Sperm microtubule associated protein 2-like (Spmap2l), Mus musculus

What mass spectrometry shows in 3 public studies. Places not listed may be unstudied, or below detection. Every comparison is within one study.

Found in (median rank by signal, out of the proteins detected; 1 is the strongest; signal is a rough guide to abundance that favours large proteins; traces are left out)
* sperm | rank 1300 of 4600 (2 studies, 1200 to 1300)

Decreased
* brain of C57BL/6J mice; 4 weeks vs 1 week of age: 1.7× (n=9)
* kidney of C57BL/6J mice; 4 weeks vs 1 week of age: 2× (n=10)
* liver of C57BL/6J mice; 4 weeks vs 1 week of age: 2× (n=10)